DNM1 (Dynamin-1) in Bos taurus

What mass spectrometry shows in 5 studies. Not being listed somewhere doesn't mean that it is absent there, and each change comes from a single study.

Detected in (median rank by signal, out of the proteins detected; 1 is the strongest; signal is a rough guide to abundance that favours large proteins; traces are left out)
cerebral cortex  #32 of 1200 (1 study)
arcuate nucleus  #100 of 4300 (1 study)
vitreous humor  #490 of 1200 (1 study)

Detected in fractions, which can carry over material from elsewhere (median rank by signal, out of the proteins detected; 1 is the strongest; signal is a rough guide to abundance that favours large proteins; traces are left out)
vitreous humor, extracellular vesicles  #120 of 970 (1 study)
endometrium, decellularized extracellular matrix  #330 of 1900 (1 study)
rod outer segments, membranes  #540 of 2900 (1 study)
ovarian cortex, decellularized extracellular matrix  #520 of 1900 (1 study)
oviduct, decellularized extracellular matrix  #680 of 2500 (1 study)

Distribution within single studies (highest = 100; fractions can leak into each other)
endometrium decellularized extracellular matrix 100, ovarian cortex decellularized extracellular matrix 62, oviduct decellularized extracellular matrix 51, ovarian medulla decellularized extracellular matrix 37

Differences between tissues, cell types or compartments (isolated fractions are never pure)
endometrium vs oviduct, in Bos taurus decellularized extracellular matrix: 2x higher (n=10)
ovarian cortex vs ovarian medulla, in Bos taurus decellularized extracellular matrix: 1.7x higher (n=10)